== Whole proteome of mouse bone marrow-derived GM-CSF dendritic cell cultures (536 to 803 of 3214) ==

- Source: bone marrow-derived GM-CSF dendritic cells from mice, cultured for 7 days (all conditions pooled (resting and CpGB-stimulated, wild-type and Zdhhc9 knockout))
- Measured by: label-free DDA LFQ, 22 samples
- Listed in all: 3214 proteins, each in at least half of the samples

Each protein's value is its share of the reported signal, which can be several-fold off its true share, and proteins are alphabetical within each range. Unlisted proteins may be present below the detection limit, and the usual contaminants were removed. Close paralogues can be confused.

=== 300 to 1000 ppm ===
Gene,Accession,Protein name
Acaa2,Q8BWT1,"3-ketoacyl-CoA thiolase, mitochondrial"
Ahcy,P50247,Adenosylhomocysteinase
Aldoc,P05063,Fructose-bisphosphate aldolase C
Atp6v0a1,Q9Z1G4,V-type proton ATPase 116 kDa subunit a 1
Atp6v0d1,P51863,V-type proton ATPase subunit d 1
Capns1,O88456,Calpain small subunit 1
Ckb,Q04447,Creatine kinase B-type
Cmpk1,Q9DBP5,UMP-CMP kinase
Cox7a2,P48771,"Cytochrome c oxidase subunit 7A2, mitochondrial"
Crip1,P63254,Cysteine-rich protein 1
Csrp1,P97315,Cysteine and glycine-rich protein 1
Dhx9,O70133,ATP-dependent RNA helicase A
Echs1,Q8BH95,"Enoyl-CoA hydratase, mitochondrial"
Eif2s1,Q6ZWX6,Eukaryotic translation initiation factor 2 subunit 1
Eif3i,Q9QZD9,Eukaryotic translation initiation factor 3 subunit I
Erh,P84089,Enhancer of rudimentary homolog
Hdgf,P51859,Hepatoma-derived growth factor
Il1rn,P25085,Interleukin-1 receptor antagonist protein
Itgb5,O70309,Integrin beta-5
Lamp2,P17047,Lysosome-associated membrane glycoprotein 2
Man2b1,O09159,Lysosomal alpha-mannosidase
Msr1,P30204,Macrophage scavenger receptor types I and II
Myof,Q69ZN7,Myoferlin
Pacsin2,Q9WVE8,Protein kinase C and casein kinase substrate in neurons protein 2
Park7,Q99LX0,Parkinson disease protein 7 homolog
Plaur,P35456,Urokinase plasminogen activator surface receptor
Psmd6,Q99JI4,26S proteasome non-ATPase regulatory subunit 6
Rbm8a,Q9CWZ3,RNA-binding protein 8A
Rpl28,P41105,Large ribosomal subunit protein eL28
Rpl29,P47915,Large ribosomal subunit protein eL29
Rrbp1,Q99PL5,Ribosome-binding protein 1
Sgpl1,Q8R0X7,Sphingosine-1-phosphate lyase 1
Slc25a11,Q9CR62,Mitochondrial 2-oxoglutarate/malate carrier protein
Tgm2,P21981,Protein-glutamine gamma-glutamyltransferase 2
Tor1aip1,Q921T2,Torsin-1A-interacting protein 1
U2af2,P26369,Splicing factor U2AF 65 kDa subunit

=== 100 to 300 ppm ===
Symbol,Accession,Protein
Acadl,P51174,"Long-chain specific acyl-CoA dehydrogenase, mitochondrial"
Acod1,P54987,Cis-aconitate decarboxylase
Acox3,Q9EPL9,Peroxisomal acyl-coenzyme A oxidase 3
Actr10,Q9QZB7,Actin-related protein 10
Actr1a,P61164,Alpha-centractin
Adh5,P28474,Alcohol dehydrogenase class-3
Adpgk,Q8VDL4,ADP-dependent glucokinase
Adprh,P54923,ADP-ribosylhydrolase ARH1
Afg2a,Q3UMC0,ATPase family gene 2 protein homolog A
Aifm1,Q9Z0X1,"Apoptosis-inducing factor 1, mitochondrial"
Ak2,Q9WTP6,"Adenylate kinase 2, mitochondrial"
Akr1b1,P45376,Aldo-keto reductase family 1 member B1
Ap2b1,Q9DBG3,AP-2 complex subunit beta
Ap3d1,O54774,AP-3 complex subunit delta-1
Atp1b3,P97370,Sodium/potassium-transporting ATPase subunit beta-3
Atp5pf,P97450,"ATP synthase peripheral stalk subunit F6, mitochondrial"
Banf1,O54962,Barrier-to-autointegration factor
Bcap29,Q61334,B-cell receptor-associated protein 29
Bin2,D3Z6Q9,Bridging integrator 2
Blvra,Q9CY64,Biliverdin reductase A
Calu,O35887,Calumenin
Capn1,O35350,Calpain-1 catalytic subunit
Capn2,O08529,Calpain-2 catalytic subunit
Cbx3,P23198,Chromobox protein homolog 3
Cd14,P10810,Monocyte differentiation antigen CD14
Cdk1,P11440,Cyclin-dependent kinase 1
Chmp4b,Q9D8B3,Charged multivesicular body protein 4b
Ckap4,Q8BMK4,Cytoskeleton-associated protein 4
Clta,O08585,Clathrin light chain A
Cnpy3,Q9DAU1,Protein canopy homolog 3
Copa,Q8CIE6,Coatomer subunit alpha
Copz1,P61924,Coatomer subunit zeta-1
Cox5b,P19536,"Cytochrome c oxidase subunit 5B, mitochondrial"
Cpne3,Q8BT60,Copine-3
Creld2,Q9CYA0,Protein disulfide isomerase Creld2
Crocc,Q8CJ40,Rootletin
Cse1l,Q9ERK4,Exportin-2
Ctsg,P28293,Cathepsin G
Ctsh,P49935,Pro-cathepsin H
Ctsl,P06797,Procathepsin L
Cyc1,Q9D0M3,"Cytochrome c1, heme protein, mitochondrial"
Ddx39a,Q8VDW0,ATP-dependent RNA helicase DDX39A
Ddx3x,Q62167,ATP-dependent RNA helicase DDX3X
Ddx3y,Q62095,ATP-dependent RNA helicase DDX3Y
Ddx6,P54823,Probable ATP-dependent RNA helicase DDX6
Diaph1,O08808,Protein diaphanous homolog 1
Dnm2,P39054,Dynamin-2
Dync1i2,O88487,Cytoplasmic dynein 1 intermediate chain 2
Dynll1,P63168,"Dynein light chain 1, cytoplasmic"
Ehd4,Q9EQP2,EH domain-containing protein 4
Eif2s2,Q99L45,Eukaryotic translation initiation factor 2 subunit 2
Eif3a,P23116,Eukaryotic translation initiation factor 3 subunit A
Eif3b,Q8JZQ9,Eukaryotic translation initiation factor 3 subunit B
Eif3c,Q8R1B4,Eukaryotic translation initiation factor 3 subunit C
Eif3d,O70194,Eukaryotic translation initiation factor 3 subunit D
Eif3e,P60229,Eukaryotic translation initiation factor 3 subunit E
Eif3g,Q9Z1D1,Eukaryotic translation initiation factor 3 subunit G
Eif3l,Q8QZY1,Eukaryotic translation initiation factor 3 subunit L
Eif4h,Q9WUK2,Eukaryotic translation initiation factor 4H
Elavl1,P70372,ELAV-like protein 1
Elmo1,Q8BPU7,Engulfment and cell motility protein 1
Emb,P21995,Embigin
Eprs1,Q8CGC7,Bifunctional glutamate/proline--tRNA ligase
Ewsr1,Q61545,RNA-binding protein EWS
Fmnl1,Q9JL26,Formin-like protein 1
Gars1,Q9CZD3,Glycine--tRNA ligase
Gbp2,Q9Z0E6,Guanylate-binding protein 2
Gclm,O09172,Glutamate--cysteine ligase regulatory subunit
Gda,Q9R111,Guanine deaminase
Glod4,Q9CPV4,Glyoxalase domain-containing protein 4
Gnai3,Q9DC51,Guanine nucleotide-binding protein G(i) subunit alpha-3
Gng12,Q9DAS9,Guanine nucleotide-binding protein G(I)/G(S)/G(O) subunit gamma-12
Got1,P05201,"Aspartate aminotransferase, cytoplasmic"
Gpaa1,Q9WTK3,GPI-anchor transamidase component GPAA1
Grb2,Q60631,Growth factor receptor-bound protein 2
Grn,P28798,Progranulin
Grpel1,Q99LP6,"GrpE protein homolog 1, mitochondrial"
Gstm1,P10649,Glutathione S-transferase Mu 1
Gstp1/Gstp2,P19157,Glutathione S-transferase P 1
H1-0,P10922,Histone H1.0
Hadhb,Q99JY0,"Trifunctional enzyme subunit beta, mitochondrial"
Hdac1,O09106,Histone deacetylase 1
Hk2,O08528,Hexokinase-2
Hmox1,P14901,Heme oxygenase 1
Hmox2,O70252,Heme oxygenase 2
Hnrnpa0,Q9CX86,Heterogeneous nuclear ribonucleoprotein A0
Hnrnpul2,Q00PI9,Heterogeneous nuclear ribonucleoprotein U-like protein 2
Hprt1,P00493,Hypoxanthine-guanine phosphoribosyltransferase
Idh1,O88844,Isocitrate dehydrogenase [NADP] cytoplasmic
Idh2,P54071,"Isocitrate dehydrogenase [NADP], mitochondrial"
Idh3g,P70404,"Isocitrate dehydrogenase [NAD] subunit gamma 1, mitochondrial"
Immt,Q8CAQ8,MICOS complex subunit Mic60
Ipo5,Q8BKC5,Importin-5
Itgax,Q9QXH4,Integrin alpha-X
Itgb1,P09055,Integrin beta-1
Kars1,Q99MN1,Lysine--tRNA ligase
Khsrp,Q3U0V1,Far upstream element-binding protein 2
Kif23,E9Q5G3,Kinesin-like protein KIF23
Lamtor1,Q9CQ22,Ragulator complex protein LAMTOR1
Lap3,Q9CPY7,Cytosol aminopeptidase
Lbr,Q3U9G9,Delta(14)-sterol reductase LBR
Lcn2,P11672,Neutrophil gelatinase-associated lipocalin
Lman2,Q9DBH5,Vesicular integral-membrane protein VIP36
Lpcat2,Q8BYI6,Lysophosphatidylcholine acyltransferase 2
Lrpap1,P55302,Alpha-2-macroglobulin receptor-associated protein
Lrrc8c,Q8R502,Volume-regulated anion channel subunit LRRC8C
Lrrfip1,Q3UZ39,Leucine-rich repeat flightless-interacting protein 1
Magohb/Magoh,Q9CQL1,Protein mago nashi homolog 2
Manf,Q9CXI5,Mesencephalic astrocyte-derived neurotrophic factor
Map4,P27546,Microtubule-associated protein 4
Mapk1,P63085,Mitogen-activated protein kinase 1
Mapk3,Q63844,Mitogen-activated protein kinase 3
Mapre2,Q8R001,Microtubule-associated protein RP/EB family member 2
Mical1,Q8VDP3,[F-actin]-monooxygenase MICAL1
Mpo,P11247,Myeloperoxidase
Mtch2,Q791V5,Mitochondrial carrier homolog 2
Mydgf,Q9CPT4,Myeloid-derived growth factor
Myo1f,P70248,Unconventional myosin-If
Naga,Q9QWR8,Alpha-N-acetylgalactosaminidase
Nampt,Q99KQ4,Nicotinamide phosphoribosyltransferase
Napa,Q9DB05,Alpha-soluble NSF attachment protein
Napsa,O09043,Napsin-A
Nceh1,Q8BLF1,Neutral cholesterol ester hydrolase 1
Ncf4,P97369,Neutrophil cytosol factor 4
Necap2,Q9D1J1,Adaptin ear-binding coat-associated protein 2
Nedd8,P29595,Ubiquitin-like protein NEDD8
Nherf1,P70441,Na(+)/H(+) exchange regulatory cofactor NHE-RF1
Nme1,P15532,Nucleoside diphosphate kinase A
Nmt1,O70310,Glycylpeptide N-tetradecanoyltransferase 1
Nono,Q99K48,Non-POU domain-containing octamer-binding protein
Nsf,P46460,Vesicle-fusing ATPase
Nup98,Q6PFD9,Nuclear pore complex protein Nup98-Nup96
Oat,P29758,"Ornithine aminotransferase, mitochondrial"
Ogdh,Q60597,2-oxoglutarate dehydrogenase complex component E1
Otub1,Q7TQI3,Ubiquitin thioesterase OTUB1
Pafah1b1,P63005,Platelet-activating factor acetylhydrolase IB subunit beta
Paics,Q9DCL9,Bifunctional phosphoribosylaminoimidazole carboxylase/phosphoribosylaminoimidazole succinocarboxamide synthetase
Pcbp2/Pcbp3,Q61990,Poly(rC)-binding protein 2
Pdcd6,P12815,Programmed cell death protein 6
Pdcd6ip,Q9WU78,Programmed cell death 6-interacting protein
Pdha1,P35486,"Pyruvate dehydrogenase E1 component subunit alpha, somatic form, mitochondrial"
Pfkl,P12382,"ATP-dependent 6-phosphofructokinase, liver type"
Plcg2,Q8CIH5,"1-phosphatidylinositol 4,5-bisphosphate phosphodiesterase gamma-2"
Plekho2,Q8K124,Pleckstrin homology domain-containing family O member 2
Ppa1,Q9D819,Inorganic pyrophosphatase
Ppp6c,Q9CQR6,Serine/threonine-protein phosphatase 6 catalytic subunit
Prep,Q9QUR6,Prolyl endopeptidase
Prkcsh,O08795,Glucosidase 2 subunit beta
Prpf19,Q99KP6,Pre-mRNA-processing factor 19
Prpf8,Q99PV0,Pre-mRNA-processing-splicing factor 8
Psma2,P49722,Proteasome subunit alpha type-2
Psmb3,Q9R1P1,Proteasome subunit beta type-3
Psmb6,Q60692,Proteasome subunit beta type-6
Psmb8,P28063,Proteasome subunit beta type-8
Psmc1,P62192,26S proteasome regulatory subunit 4
Psmc2,P46471,26S proteasome regulatory subunit 7
Psmc4,P54775,26S proteasome regulatory subunit 6B
Psmc5,P62196,26S proteasome regulatory subunit 8
Psmc6,P62334,26S proteasome regulatory subunit 10B
Psmd1,Q3TXS7,26S proteasome non-ATPase regulatory subunit 1
Psmd11,Q8BG32,26S proteasome non-ATPase regulatory subunit 11
Psmd14,O35593,26S proteasome non-ATPase regulatory subunit 14
Psmd3,P14685,26S proteasome non-ATPase regulatory subunit 3
Psmd4,O35226,26S proteasome non-ATPase regulatory subunit 4
Psmd7,P26516,26S proteasome non-ATPase regulatory subunit 7
Ptbp1,P17225,Polypyrimidine tract-binding protein 1
Ptbp3,Q8BHD7,Polypyrimidine tract-binding protein 3
Ptgs1,P22437,Prostaglandin G/H synthase 1
Rab21,P35282,Ras-related protein Rab-21
Rap1a,P62835,Ras-related protein Rap-1A
Rars1,Q9D0I9,"Arginine--tRNA ligase, cytoplasmic"
Rbbp4,Q60972,Histone-binding protein RBBP4
Rbbp7,Q60973,Histone-binding protein RBBP7
Rbmxl1,Q91VM5,"RNA binding motif protein, X-linked-like-1"
Rfc1,P35601,Replication factor C subunit 1
Rpl15,Q9CZM2,Large ribosomal subunit protein eL15
Rps23,P62267,Small ribosomal subunit protein uS12
Rps27,Q6ZWU9,Small ribosomal subunit protein eS27
Ruvbl1,P60122,RuvB-like 1
S100a8,P27005,Protein S100-A8
Sars1,P26638,"Serine--tRNA ligase, cytoplasmic"
Scp2,P32020,Sterol carrier protein 2
Sec11a,Q9R0P6,Signal peptidase complex catalytic subunit SEC11A
Sec22b,O08547,Vesicle-trafficking protein SEC22b
Septin9,Q80UG5,Septin-9
Serbp1,Q9CY58,SERPINE1 mRNA-binding protein 1
Sf3a3,Q9D554,Splicing factor 3A subunit 3
Sf3b1,Q99NB9,Splicing factor 3B subunit 1
Sf3b3,Q921M3,Splicing factor 3B subunit 3
Sil1,Q9EPK6,Nucleotide exchange factor SIL1
Slc2a6,Q3UDF0,"Solute carrier family 2, facilitated glucose transporter member 6"
Smarcc2,Q6PDG5,SWI/SNF complex subunit SMARCC2
Snrnp200,Q6P4T2,U5 small nuclear ribonucleoprotein 200 kDa helicase
Snrpb/Snrpn,P27048,Small nuclear ribonucleoprotein-associated protein B
Snrpd2,P62317,Small nuclear ribonucleoprotein Sm D2
Snrpf,P62307,Small nuclear ribonucleoprotein F
Snx3,O70492,Sorting nexin-3
Spcs2,Q9CYN2,Signal peptidase complex subunit 2
Spcs3,Q6ZWQ7,Signal peptidase complex subunit 3
Sqor,Q9R112,"Sulfide:quinone oxidoreductase, mitochondrial"
Ssb,P32067,Lupus La protein homolog
Sting1,Q3TBT3,Stimulator of interferon genes protein
Stmn1,P54227,Stathmin
Strap,Q9Z1Z2,Serine-threonine kinase receptor-associated protein
Stx7,O70439,Syntaxin-7
Sun2,Q8BJS4,SUN domain-containing protein 2
Tapbp,Q9R233,Tapasin
Tbcc,Q8VCN9,Tubulin-specific chaperone C
Thrap3,Q569Z6,Thyroid hormone receptor-associated protein 3
Tmem43,Q9DBS1,Transmembrane protein 43
Tmod3,Q9JHJ0,Tropomodulin-3
Tmx3,Q8BXZ1,Protein disulfide-isomerase TMX3
Tomm22,Q9CPQ3,Mitochondrial import receptor subunit TOM22 homolog
Top1,Q04750,DNA topoisomerase 1
Tpd52,Q62393,Tumor protein D52
Trim28,Q62318,Transcription intermediary factor 1-beta
Trpv2,Q9WTR1,Transient receptor potential cation channel subfamily V member 2
Txndc17,Q9CQM5,Thioredoxin domain-containing protein 17
Txnl1,Q8CDN6,Thioredoxin-like protein 1
Txnrd1,Q9JMH6,"Thioredoxin reductase 1, cytoplasmic"
Uggt1,Q6P5E4,UDP-glucose:glycoprotein glucosyltransferase 1
Upp1,P52624,Uridine phosphorylase 1
Uqcrfs1,Q9CR68,"Cytochrome b-c1 complex subunit Rieske, mitochondrial"
Usp5,P56399,Ubiquitin carboxyl-terminal hydrolase 5
Vamp3,P63024,Vesicle-associated membrane protein 3
Vapb,Q9QY76,Vesicle-associated membrane protein-associated protein B
Vars1,Q9Z1Q9,Valine--tRNA ligase
Vav1,P27870,Proto-oncogene vav
Vps26a,P40336,Vacuolar protein sorting-associated protein 26A
Vps29,Q9QZ88,Vacuolar protein sorting-associated protein 29
Vrk1,Q80X41,Serine/threonine-protein kinase VRK1
Vwa5a,Q99KC8,von Willebrand factor A domain-containing protein 5A